**ZFP64 Zinc finger protein 64, Homo sapiens [Q9NTW7]**

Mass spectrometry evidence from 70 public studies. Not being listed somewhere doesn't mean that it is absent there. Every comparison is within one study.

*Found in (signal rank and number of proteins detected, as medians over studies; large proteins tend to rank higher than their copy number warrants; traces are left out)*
* choroid plexus organoids [#1800 of 6300 (1 study)]
* blastocyst [#1900 of 5800 (1 study)]
* Ramos cells [#2400 of 6800 (1 study)]
* osteoblasts [#2500 of 7100 (1 study)]
* giant cell tumor of bone cells [#2500 of 7000 (1 study)]
* cancer cell lines [#2700 of 7300 (1 study)]
* osteosarcoma cells [#2800 of 7100 (1 study)]
* HEK293T cells (Homo sapiens with Severe acute respiratory syndrome coronavirus 2) [#2400 of 5200 (1 study)]
* OV231 cells [#2900 of 7200 (1 study)]
* bone marrow mesenchymal stem cells [#3000 of 7100 (1 study)]
* 2-cell embryo [#3000 of 6100 (1 study)]
* HEK293T cells [#3100 of 6300 (7 studies, 1600 to 6800)]
* cerebral organoids [#3300 of 6800 (2 studies, 2500 to 4100)]
* HEK293 Flp-In cells [#3800 of 8400 (1 study)]
* OPM-2 cells [#3900 of 8100 (1 study)]
* LP-1 cells [#4000 of 8100 (1 study)]
* HEK293 cells [#3800 of 7300 (5 studies, 1700 to 5500)]
* BT-20 cells [#4300 of 8100 (1 study)]
* HaCaT cells (Homo sapiens with Human alphaherpesvirus 1) [#4100 of 6600 (1 study)]
* HaCaT cells [#4100 of 6600 (1 study)]
* A2780 cells [#4600 of 7600 (2 studies, 4000 to 5300)]
* NB1 cells [#4400 of 6700 (1 study)]
* NCI-H929 cells [#4900 of 8500 (1 study)]
* induced neurons [#4800 of 7800 (2 studies, 2800 to 6700)]
* PEO1 cells [#4300 of 6300 (1 study)]
* RC-K8 cells [#4900 of 7800 (1 study)]
* SK-N-BE(2) cells [#4900 of 7600 (1 study)]
* SH-SY5Y cells [#4800 of 7000 (1 study)]
* Flp-In T-REx 293 cells [#5200 of 8300 (1 study)]
* JJN-3 cells [#5300 of 8400 (1 study)]
* OVCAR-3 cells [#5000 of 7300 (1 study)]
* MM.1S cells [#5400 of 8300 (1 study)]
* D283 Med cells [#5800 of 9600 (1 study)]
* SEM cells [#5300 of 8100 (1 study)]
* gastric cancer cell lines [#5200 of 7500 (1 study)]
* T-REx-293 cells [#5700 of 8900 (1 study)]
* KYSE-270 cells [#5600 of 8300 (1 study)]
* Merkel cell carcinoma xenograft tumor (Homo sapiens with Mus musculus) [#6400 of 11000 (1 study)]
* embryoid bodies [#6100 of 9500 (1 study)]
* induced pluripotent stem cells [#6400 of 9600 (2 studies, 6200 to 6600)]
* NCI-H660 cells [#6400 of 9500 (1 study)]
* 1321N1 cells [#6900 of 11000 (1 study)]
* iPSC-derived cardiomyocytes [#7100 of 11000 (1 study)]
* SK-MEL-28 cells [#7200 of 11000 (1 study)]

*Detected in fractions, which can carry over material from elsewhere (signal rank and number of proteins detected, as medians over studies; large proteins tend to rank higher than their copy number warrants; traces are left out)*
* Man-13 embryonic stem cells, culture medium [#690 of 2300 (1 study)]

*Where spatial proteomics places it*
* nucleus [NCI-H1568 cells, NCI-H1975 cells, NCI-H2009 cells, NCI-H727 cells, HEK293 cells, iNeurons]
* high-density nucleosol, including ribosome [HCC827 cells, MCF7 cells, NCI-H322 cells, U251 cells]

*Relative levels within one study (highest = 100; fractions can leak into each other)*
* HCC1419 cells 100, BT-20 cells 82, SUM149PT cells 70, MDA-MB-157 cells 64, down to T47D cells 45
* HCC1599 cells 100, SUM185PE cells 78, HCC2157 cells 75, MDA-MB-453 cells 73, down to MDA-MB-231 cells 37
* fractions of neural stem cells: nucleus 100, whole 32, cytosol 25

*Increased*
* human A549 cells | influenza A virus infection (18 h) vs mock | 2.1-fold (n=3)
* embryoid bodies differentiated from human hi12 iPSCs vs human hi12 induced pluripotent stem cells | embryoid bodies vs iPSCs | 1.6-fold (n=3)
* human HEK293T cells | cysteine-free medium vs complete medium (24 h) | 1.7-fold (n=4)
* H9 human embryonic stem cells differentiating into induced neurons by NGN2 induction | day 4 vs day 0 of neuronal differentiation | 1.4-fold (n=2)
* H9 human embryonic stem cells differentiating into induced neurons by NGN2 induction | day 6 vs day 0 of neuronal differentiation | 1.5-fold (n=2)
* H9 human embryonic stem cells differentiating into induced neurons by NGN2 induction | day 8 vs day 0 of neuronal differentiation | 1.4-fold (n=2)
* H9 human embryonic stem cells differentiating into induced neurons by NGN2 induction | day 10 vs day 0 of neuronal differentiation | 1.3-fold (n=2)
* H9 human embryonic stem cells differentiating into induced neurons by NGN2 induction | day 12 vs day 0 of neuronal differentiation | 1.6-fold (n=2)
* human induced pluripotent stem cells 201B7 vs human dermal fibroblasts HDF1388 in culture | iPSC 201B7 vs parental dermal fibroblasts | 2.4-fold (n=3)
* human KOLF2.1J iPSCs differentiated into neurons in culture | day 3 of neuronal differentiation vs undifferentiated iPSCs | 1.6-fold (n=5)
* human KOLF2.1J iPSCs differentiated into neurons in culture | day 7 of neuronal differentiation vs undifferentiated iPSCs | 2.3-fold (n=5)
* human Ff-I01 iPSCs differentiated into hepatocyte-like cells in 2D culture | day 4 of differentiation vs day 0 iPSCs | 1.7-fold (n=2)
* human Ff-I01 iPSCs differentiated into hepatocyte-like cells in 2D culture | day 11 of differentiation vs day 0 iPSCs | 1.6-fold (n=3)
* human NB1 neuroblastoma cells | ALKAL2 with lorlatinib vs ALKAL2 alone, 24 h | 1.3-fold (n=2)

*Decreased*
* primary B cells isolated from human peripheral blood and cultured | EBV infection (2 days) vs uninfected | 1.7-fold (n=3)
* primary B cells isolated from human peripheral blood and cultured | EBV infection (4 days) vs uninfected | 1.9-fold (n=3)
* primary B cells isolated from human peripheral blood and cultured | EBV infection (7 days) vs uninfected | 1.5-fold (n=3)
* primary B cells isolated from human peripheral blood and cultured | EBV infection (14 days) vs uninfected | 1.4-fold (n=3)
* patient-derived GNS166 glioma stem cells cultured as adherent neural stem cell cultures | 5 µM FRB44 vs untreated | 1.8-fold (n=4)
* patient-derived GNS166 glioma stem cells cultured as adherent neural stem cell cultures | 5 µM FRB56 vs untreated | 2-fold (n=4)
* human HCT116 cells with auxin-inducible degron-tagged UPF1 | auxin-induced UPF1 depletion (24 h) vs DMSO | 1.5-fold (n=4)
* human HEK293T cells | MG132 vs DMSO in complete medium | 1.5-fold (n=4)
* human MDA-MB-231 breast cancer cells | WEHI-092 (6 h) vs DMSO | 1.5-fold (n=5)
* human NCI-H2030 lung cancer cells | CDS2 knockout vs control sgRNA | 2.1-fold (n=4)
* human U251 glioblastoma cells under continuous temozolomide treatment | temozolomide for 6 days vs untreated | 1.7-fold (n=5)
* human UM-Chor1 chordoma cells expressing Cas9 | TBXT-inhibiting DARPin D4 vs control DARPin E3_5, both with non-targeting sgRNA | 2.8-fold (n=3)

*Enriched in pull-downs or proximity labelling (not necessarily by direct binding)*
* GlcNAz click-chemistry pull-downs from human HEK293T cells | GlcNAz labeling vs no GlcNAz | 12-fold (n=3)
* anti-FLAG pull-downs from human HEK293T cells | FLAG-SCRIB pull-down vs control pull-down | quantified only in SCRIB bait (n=9)
* DNA-bait pull-downs from extracts of human acute leukemia cells | wild-type consensus motif bait vs mutated consensus motif bait | 4.6-fold (n=4)
* neutravidin pull-downs of biotinylated proteins from human NB4 cells expressing BirA ligase | C/EBPα p30-BirA vs BirA alone | quantified only in p30-BirA (n=4)

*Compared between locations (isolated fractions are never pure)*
* Homo sapiens CD4+ T cells | nucleus vs cytosol, resting cells | 3.7-fold higher (n=3)
* human neural stem cells | nucleus vs whole cell input | 2.9-fold higher (n=4)
* human neural stem cells | nucleus vs cytosol | 3.9-fold higher (n=4)

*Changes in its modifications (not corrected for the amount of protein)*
* K142 acetylation (Q9NTW7): human HAP1 cells | MS-275 (3 µM, 24 h) vs untreated | 1.3-fold lower (n=3)
* S226 phosphorylation (Q9NTW7): human SW-480 colorectal adenocarcinoma cells | LB-100 (4 µM, 12 h) vs untreated | 2.4-fold higher (n=4)